# MAN1B1 – Endoplasmic reticulum mannosyl-oligosaccharide 1,2-alpha-mannosidase, Homo sapiens (entries 1 to 271 of 543)

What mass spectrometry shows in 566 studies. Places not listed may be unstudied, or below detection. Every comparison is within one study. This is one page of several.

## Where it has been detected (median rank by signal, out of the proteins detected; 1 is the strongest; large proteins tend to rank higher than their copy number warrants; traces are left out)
- head and neck squamous cell carcinoma tumor; rank 470 of 9200 (1 study)
- valve interstitial cells; rank 990 of 7600 (1 study)
- D283 Med cells; rank 1400 of 9600 (1 study)
- SW1710 cells; rank 750 of 2500 (1 study)
- proximal tubular epithelial cells; rank 1300 of 6400 (1 study)
- induced hepatocytes; rank 1300 of 5900 (1 study)
- DAOY cells; rank 1400 of 7000 (1 study)
- BT-549 cells; rank 1500 of 7200 (2 studies, 1200 to 1700)
- fibroblasts (Homo sapiens with Human betaherpesvirus 5); rank 1500 of 6900 (1 study)
- hepatic stellate cells; rank 1500 of 6400 (1 study)
- SaOS-2 cells; rank 1600 of 7000 (1 study)
- MUTZ-3 cells; rank 1200 of 4200 (1 study)
- melanoma; rank 1700 of 7300 (1 study)
- HBLAK cells; rank 970 of 2400 (1 study)
- cerebrospinal fluid; rank 730 of 1200 (5 studies, 98 to 850)
- ARPE-19 cells; rank 1700 of 6600 (2 studies)
- OV231 cells; rank 1800 of 7200 (1 study)
- NUGC-4 cells; rank 1000 of 2300 (1 study)
- RT-112 cells; rank 1100 of 2600 (1 study)
- MKN45 cells; rank 1100 of 2400 (1 study)
- BT-20 cells; rank 1800 of 6000 (2 studies, 1500 to 2100)
- Ewing sarcoma cells; rank 2000 of 7300 (1 study)
- SK-MEL-28 cells; rank 2400 of 11000 (1 study)
- OECM-1 cells; rank 2000 of 6700 (1 study)
- SCC13 cells; rank 1600 of 4400 (1 study)
- BxPC-3 cells; rank 1400 of 3400 (2 studies)
- A-498 cells; rank 2100 of 7400 (1 study)
- RERF-LC-KJ cells; rank 1400 of 3300 (1 study)
- LNCaP cells; rank 1900 of 6100 (6 studies, 1100 to 4700)
- T47D cells; rank 1900 of 5600 (5 studies, 1300 to 3300)
- cultured adipocytes; rank 2000 of 6000 (1 study)
- NCI-H1568 cells; rank 2200 of 7200 (1 study)
- granulosa cells; rank 1800 of 4600 (3 studies, 1600 to 1900)
- MRC-5 cells; rank 2000 of 5900 (1 study)
- MRC-5 cells (Homo sapiens with Simian adenovirus Y25 with Severe acute respiratory syndrome coronavirus 2); rank 2000 of 5900 (1 study)
- A549 cells (Homo sapiens with Influenza B virus); rank 1900 of 5300 (1 study)
- N/TERT-1 keratinocytes; rank 2200 of 6900 (1 study)
- iPSC-derived endothelial cells; rank 2200 of 6700 (1 study)
- LNCaP AI cells; rank 2200 of 6700 (1 study)
- TIG-3 cells; rank 2200 of 6700 (1 study)
- Hs 578T cells; rank 2000 of 5600 (2 studies, 1900 to 2200)
- HCCLM3 cells; rank 2100 of 5800 (1 study)
- bile duct; rank 1900 of 4600 (1 study)
- KYSE-270 cells; rank 2500 of 8300 (1 study)
- bone marrow mesenchymal progenitor cells; rank 1600 of 3500 (1 study)
- cancer-associated fibroblasts; rank 2200 of 6400 (1 study)
- BT-474 cells; rank 2500 of 7700 (2 studies, 1600 to 3300)
- WM239A cells; rank 2400 of 7200 (1 study)
- astrocytes (Homo sapiens with Human immunodeficiency virus 1 with Severe acute respiratory syndrome coronavirus 2); rank 2100 of 5600 (1 study)
- liver sinusoidal endothelial cells; rank 2300 of 6800 (1 study)
- bladder cancer cell lines; rank 2000 of 4900 (1 study)
- iPSC-derived neuronal cells; rank 2500 of 7600 (1 study)
- tumor pericytes; rank 2100 of 5600 (1 study)
- AGS cells; rank 2100 of 5300 (3 studies, 1900 to 4900)
- 2-cell embryo; rank 2200 of 6100 (1 study)
- NCH82 cells; rank 1500 of 2600 (1 study)
- astrocytes (Homo sapiens with Severe acute respiratory syndrome coronavirus 2); rank 2200 of 5600 (1 study)
- Huh7 cells (Homo sapiens with MERS coronavirus); rank 2400 of 6900 (1 study)
- kidney tubular epithelial cells; rank 2800 of 9200 (1 study)
- lentoid bodies; rank 2700 of 8700 (1 study)
- hTERT-BJ-5ta fibroblasts; rank 1400 of 2300 (1 study)
- U-87 MG cells; rank 2600 of 7400 (3 studies, 1200 to 2700)
- RH36 cells; rank 1900 of 4300 (1 study)
- bronchial epithelial cells; rank 2200 of 5500 (1 study)
- RD cells; rank 2600 of 7700 (2 studies, 2000 to 3300)
- GAMG cells; rank 2500 of 7000 (2 studies, 2500 to 2600)
- cancer cell lines; rank 2400 of 6600 (1 study)
- PEO1 cells; rank 2400 of 6300 (1 study)
- BT40 cells; rank 2100 of 4600 (1 study)
- osteoblasts; rank 2600 of 7100 (1 study)
- Merkel cell carcinoma xenograft tumor (Homo sapiens with Mus musculus); rank 3200 of 11000 (1 study)
- breast tumor; rank 2500 of 6700 (1 study)
- UPMM2 cells; rank 1700 of 3000 (1 study)
- astrocytes; rank 2100 of 4800 (2 studies, 1700 to 2500)
- glioblastoma stem cells; rank 1700 of 2900 (2 studies, 1500 to 1800)
- fibroblasts; rank 2600 of 6800 (5 studies, 1000 to 3300)
- placenta barrier model; rank 2600 of 7000 (1 study)
- metastatic pancreatic ductal adenocarcinoma tumor; rank 2600 of 7000 (1 study)
- articular chondrocytes; rank 2700 of 7200 (1 study)
- glioblastoma cells; rank 2700 of 7200 (3 studies, 1800 to 3600)
- prostate tumor orthograft (Homo sapiens with Mus musculus); rank 1700 of 3000 (1 study)
- KM12L4a cells; rank 2400 of 5600 (1 study)
- germinal vesicle oocytes; rank 2500 of 6000 (1 study)
- NIH:OVCAR-3 cells; rank 2200 of 4900 (1 study)
- foreskin fibroblasts; rank 2200 of 4900 (2 studies, 1800 to 2700)
- HFF-1 cells (Homo sapiens with Human betaherpesvirus 5); rank 2300 of 5100 (1 study)
- HFFF2 cells; rank 2600 of 6700 (1 study)
- U251 cells; rank 2600 of 6600 (2 studies, 2000 to 3200)
- A549 cells (Homo sapiens with Human adenovirus C serotype 5); rank 2400 of 5600 (1 study)
- A549 cells (Homo sapiens with Influenza A virus); rank 3000 of 8600 (3 studies, 2900 to 4000)
- bone marrow mesenchymal stem cells; rank 2400 of 5500 (2 studies, 2000 to 2800)
- bronchial epithelial cells (Homo sapiens with Severe acute respiratory syndrome-related coronavirus); rank 2400 of 5400 (1 study)
- HFF-1 cells; rank 2400 of 5400 (3 studies, 2300 to 4400)
- Tig120 fibroblasts; rank 1900 of 3500 (1 study)
- OPM-2 cells; rank 2900 of 8100 (1 study)
- glioblastoma primary cells; rank 1800 of 3200 (1 study)
- GSC456 glioblastoma stem cells; rank 2700 of 7000 (1 study)
- SU.86.86 cells; rank 2900 of 7900 (1 study)
- NCI-H929 cells; rank 3000 of 8500 (1 study)
- dermal lymphatic endothelial cells; rank 2200 of 4600 (1 study)
- LS180 cells; rank 3500 of 11000 (1 study)
- differentiated neural progenitor cells; rank 2600 of 5900 (1 study)
- Huh7 cells (Homo sapiens with Severe acute respiratory syndrome coronavirus 2); rank 2900 of 7600 (1 study)
- Huh7 cells; rank 2900 of 7400 (9 studies, middle half 2600 to 3400)
- bronchial epithelial cells (Homo sapiens with Severe acute respiratory syndrome coronavirus 2); rank 2500 of 5400 (1 study)
- VCaP cells; rank 2800 of 7100 (1 study)
- OVCAR-3 cells; rank 3100 of 8700 (2 studies, 1900 to 4400)
- HT-1080 cells; rank 3100 of 8200 (3 studies, 2600 to 3200)
- UM-UC-3 cells; rank 2400 of 5200 (1 study)
- pericytes; rank 2700 of 6500 (1 study)
- podocytes; rank 1700 of 2400 (1 study)
- MCF7 and T47D cells; rank 2900 of 7400 (1 study)
- TT cells; rank 3000 of 8100 (1 study)
- pelvis bone marrow; rank 2500 of 5500 (1 study)
- JJN-3 cells; rank 3200 of 8400 (1 study)
- THP-1 cells; rank 2500 of 5400 (4 studies, 910 to 3900)
- gastric cancer cell lines; rank 3000 of 7500 (1 study)
- HaCaT cells; rank 3200 of 8400 (3 studies, 1200 to 4100)
- NCI-H1975 cells; rank 3100 of 7900 (1 study)
- 22Rv1 cells; rank 2900 of 6700 (3 studies, 1600 to 3400)
- LP-1 cells; rank 3200 of 8100 (1 study)
- skin; rank 1900 of 2800 (1 study)
- pancreatic tumor; rank 3200 of 8200 (2 studies, 3100 to 3300)
- MFM223 and MDA-MB-231 cells; rank 3000 of 6900 (1 study)
- Huh7 cells (Homo sapiens with SARS coronavirus); rank 2900 of 6500 (1 study)
- MCF-7 cells; rank 2900 of 6600 (17 studies, middle half 2000 to 3500)
- Calu-3 cells (Homo sapiens with Severe acute respiratory syndrome coronavirus 2); rank 3100 of 7400 (3 studies, 2400 to 3900)
- SCaBER cells; rank 2600 of 5400 (1 study)
- liver spheroids; rank 2800 of 5900 (1 study)
- iPSC-derived cardiomyocytes; rank 3400 of 8800 (2 studies, 3100 to 3600)
- skin fibroblasts; rank 2400 of 4500 (4 studies, 1800 to 2600)
- HCC1937 cells; rank 2300 of 4100 (1 study)
- cultured cancer cells; rank 3300 of 8300 (1 study)
- H4 cells; rank 2600 of 5100 (1 study)
- HFFF2 cells (Homo sapiens with Human betaherpesvirus 5); rank 3000 of 6800 (1 study)
- SCC-25 cells; rank 2100 of 3300 (1 study)
- MDA-MB-415 cells; rank 2300 of 4000 (1 study)
- umbilical vein endothelial cells; rank 2900 of 6200 (2 studies, 2700 to 3100)
- HUVEC; rank 3000 of 6500 (5 studies, 1800 to 4900)
- iPSC-derived neural cells; rank 3300 of 8300 (1 study)
- GP2d cells; rank 2900 of 6200 (1 study)
- colorectal cancer organoids; rank 2900 of 6300 (2 studies, 2000 to 3900)
- AsPC-1 cells; rank 3000 of 6700 (1 study)
- monocyte-derived macrophages; rank 2800 of 5800 (4 studies, 1800 to 3900)
- 3D bone model; rank 2100 of 3300 (1 study)
- MCF7-TR cells; rank 2100 of 3100 (1 study)
- mesenchymal stem cells; rank 2600 of 4800 (2 studies, 1800 to 3400)
- limbal epithelial stem cells; rank 2400 of 4100 (1 study)
- HSMM-C3 cells; rank 2400 of 4100 (1 study)
- Panc 10.05 cells; rank 2800 of 5500 (1 study)
- KURAMOCHI cells; rank 2700 of 5100 (1 study)
- ABC-1 cells; rank 2200 of 3300 (1 study)
- pancreatic cancer cell lines; rank 2200 of 3500 (1 study)
- SK-BR-3 cells; rank 2800 of 5600 (1 study)
- LM3 cells; rank 2800 of 5300 (1 study)
- 293T cells; rank 3300 of 7600 (1 study)
- bone marrow stromal stem cells; rank 2300 of 3700 (1 study)
- prostate cancer organoids; rank 3200 of 7100 (1 study)
- UPMM3 cells; rank 2200 of 3200 (1 study)
- bone marrow plasma cells; rank 2400 of 3900 (1 study)
- 1BR3-hTERT cells; rank 3300 of 7400 (1 study)
- PC-3 cells; rank 3200 of 6900 (7 studies, 1700 to 5200)
- fibroblasts (Homo sapiens with Murine respirovirus); rank 3300 of 7300 (1 study)
- Calu-3 cells; rank 3300 of 7400 (2 studies, 2800 to 3800)
- diffuse intrinsic pontine glioma cells; rank 2400 of 3800 (1 study)
- LM2 cells; rank 3300 of 7400 (1 study)
- HFF-1 cells (Homo sapiens with Monkeypox virus); rank 2100 of 3000 (1 study)
- mesangial cells; rank 3200 of 6800 (1 study)
- TEX cells; rank 3200 of 6800 (1 study)
- Mast97 cells; rank 3600 of 8700 (1 study)
- 293T cells (Homo sapiens with Severe acute respiratory syndrome coronavirus 2); rank 3400 of 7600 (1 study)
- IGROV1 cells; rank 2800 of 5200 (1 study)
- SK-MEL-2 cells; rank 3500 of 8000 (1 study)
- IMR-90 cells; rank 3400 of 7500 (1 study)
- pericytes (Homo sapiens with Human immunodeficiency virus 1 with Severe acute respiratory syndrome coronavirus 2); rank 3200 of 6500 (1 study)
- JHOC-5 cells; rank 3200 of 6900 (2 studies, 3000 to 3500)
- NCI-H660 cells; rank 3800 of 9500 (1 study)
- pericytes (Homo sapiens with Severe acute respiratory syndrome coronavirus 2); rank 3200 of 6500 (1 study)
- RCC4 cells; rank 3100 of 6300 (1 study)
- MDA-MB-231 cells; rank 3100 of 6300 (16 studies, middle half 2800 to 3600)
- HL-60 cells; rank 2900 of 5300 (3 studies, 2500 to 3100)
- A673 cells; rank 3100 of 5900 (2 studies, 3000 to 3100)
- ERα-CALUX cells; rank 2700 of 4700 (1 study)
- KM12 cells; rank 3000 of 5500 (2 studies, 2500 to 3400)
- blood outgrowth endothelial cells; rank 3700 of 8300 (1 study)
- iPSC-derived astrocytes; rank 3400 of 6800 (4 studies, 2900 to 4400)
- dermal fibroblasts; rank 3100 of 5700 (7 studies, 1600 to 3800)
- HepG2 cells; rank 3300 of 6700 (17 studies, middle half 3000 to 3900)
- KGN cells; rank 2800 of 4600 (2 studies, 2700 to 2800)
- esophagus; rank 2500 of 3800 (2 studies, 1100 to 4000)
- THP-1 macrophages (Homo sapiens with Vaccinia virus); rank 3500 of 7200 (1 study)
- EA.hy926 cells; rank 3600 of 7900 (2 studies, 2700 to 4600)
- EBC-1 cells; rank 3400 of 7100 (1 study)
- HMy2.C1R cells; rank 3600 of 7700 (1 study)
- hTERT RPE-1 cells; rank 3600 of 7800 (2 studies, 2300 to 4900)
- cholangiocytes; rank 3600 of 7500 (1 study)
- pleura; rank 3100 of 5500 (1 study)
- CuFi-5 cells; rank 2500 of 3700 (1 study)
- iPSC-derived midbrain progenitor cells; rank 3400 of 6700 (1 study)
- giant cell tumor of bone cells; rank 3500 of 7000 (1 study)
- cardiac fibroblasts; rank 2600 of 3900 (1 study)
- Huh1 cells; rank 3200 of 5900 (2 studies, 1900 to 4400)
- ES-2 cells; rank 2900 of 4800 (1 study)
- DKFZ-BT66 cells; rank 3200 of 5700 (1 study)
- cerebral organoids; rank 3700 of 7800 (1 study)
- iPSC-derived cardioids; rank 2800 of 4600 (1 study)
- hESC-derived organoids; rank 3600 of 7200 (1 study)
- HEK293T cells (Homo sapiens with Severe acute respiratory syndrome coronavirus 2); rank 3000 of 5200 (1 study)
- soleus muscle; rank 3200 of 5800 (1 study)
- K029A cells; rank 3400 of 6600 (1 study)
- liver metastasis; rank 3500 of 7000 (1 study)
- osteosarcoma cells; rank 3600 of 7100 (1 study)
- colorectal tumor; rank 3800 of 8000 (2 studies, 3300 to 4300)
- cervical squamous cell carcinoma cells; rank 3400 of 6300 (1 study)
- BLM cells; rank 3700 of 7700 (1 study)
- T-REx-293 cells; rank 4000 of 8900 (1 study)
- U937 cells; rank 3600 of 7300 (1 study)
- MDA-MB-231-LM2 cells; rank 3200 of 5600 (1 study)
- glioma stem cells; rank 3900 of 8500 (2 studies, 3500 to 4400)
- MIA PaCa-2 cells; rank 3500 of 6800 (5 studies, 2900 to 4700)
- MEL202 R625G-DEG cells; rank 3800 of 7900 (1 study)
- trophoblast stem cells; rank 2800 of 4400 (1 study)
- ovarian tumor; rank 3700 of 7700 (2 studies, 3300 to 4200)
- SK-MEL-239 cells; rank 2900 of 4700 (1 study)
- HFFF-TERT fibroblasts (Homo sapiens with Human betaherpesvirus 5); rank 3400 of 6200 (1 study)
- OVSAHO cells; rank 3000 of 5000 (1 study)
- vertebra bone marrow; rank 3200 of 5400 (1 study)
- MM.1S cells; rank 3700 of 7600 (2 studies, 3300 to 4200)
- dermal microvascular endothelial cells; rank 3500 of 6700 (2 studies, 2700 to 4400)
- Caco-2 cells (Homo sapiens with Severe acute respiratory syndrome coronavirus 2); rank 3100 of 5200 (3 studies, 2900 to 3300)
- K562 cells; rank 3700 of 7500 (9 studies, middle half 3100 to 4200)
- 1321N1 cells; rank 4500 of 11000 (1 study)
- SNU-423 cells; rank 3500 of 6600 (1 study)
- LPS141 cells; rank 3900 of 8200 (1 study)
- mammary xenograft tumor (Homo sapiens with Mus musculus); rank 3900 of 8100 (1 study)
- SNU-C5 cells (Homo sapiens with Escherichia coli); rank 4200 of 9100 (1 study)
- A2780 cells; rank 3100 of 4900 (1 study)
- SUM159PT cells; rank 3300 of 5600 (3 studies, 2300 to 4100)
- OV81.2 cells; rank 3700 of 7200 (1 study)
- SNU-C5 cells; rank 3900 of 8000 (1 study)
- NALM-6 cells; rank 4000 of 8100 (1 study)
- transplanted colon organoids; rank 3000 of 4700 (1 study)
- HPAC cells; rank 3500 of 6100 (1 study)
- enteroids; rank 3500 of 6300 (1 study)
- A549 cells (Homo sapiens with Simian adenovirus Y25 with Severe acute respiratory syndrome coronavirus 2); rank 3600 of 6400 (1 study)
- PNT1A cells; rank 3200 of 5300 (1 study)
- iPSC-derived neurons; rank 3700 of 6900 (3 studies, 3300 to 4700)
- cardiac organoids; rank 3600 of 6600 (1 study)
- OKF6/TERT1 cells; rank 2900 of 4100 (1 study)
- embryonic stem cells; rank 4000 of 8100 (4 studies, 3100 to 5000)
- SK-OV-3 cells; rank 3100 of 4900 (2 studies, 3000 to 3300)
- DLD-1 cells; rank 4200 of 8900 (3 studies, 490 to 4800)
- microglia; rank 3800 of 7200 (1 study)
- ovarian clear cell carcinoma cells; rank 3500 of 6100 (1 study)
- CaOV3 cells; rank 3200 of 5000 (1 study)
- H441 cells; rank 4000 of 7700 (2 studies, 3700 to 4300)
- cortical organoids; rank 3500 of 6100 (1 study)
- Flp-In T-REx 293 cells; rank 4100 of 8300 (1 study)
- THP-1 macrophages; rank 3400 of 5500 (5 studies, 1700 to 3500)
- KM12SM cells; rank 3700 of 6700 (1 study)
- A549-ACE2 cells; rank 3500 of 6000 (2 studies, 3500 to 3600)
- LS1034 cells; rank 4000 of 7900 (1 study)
- A549-ACE2 cells (Homo sapiens with Severe acute respiratory syndrome coronavirus 2); rank 3500 of 6000 (2 studies, 3400 to 3700)
- Caco-2 cells; rank 3300 of 5200 (3 studies, 3000 to 3600)
- LX-2 cells; rank 3900 of 7300 (2 studies, 2800 to 5000)
- SW1463 cells; rank 4200 of 8600 (1 study)
- SK-MEL-147 cells; rank 4100 of 8000 (1 study)
- HEK293 cells; rank 4100 of 8100 (15 studies, middle half 3600 to 5000)
- A549-ACE2 cells (Homo sapiens with Severe acute respiratory syndrome-related coronavirus); rank 3500 of 5700 (1 study)
- U2OS cells; rank 3900 of 7000 (8 studies, middle half 3300 to 4200)
- SK-N-BE(2) cells; rank 4000 of 7600 (1 study)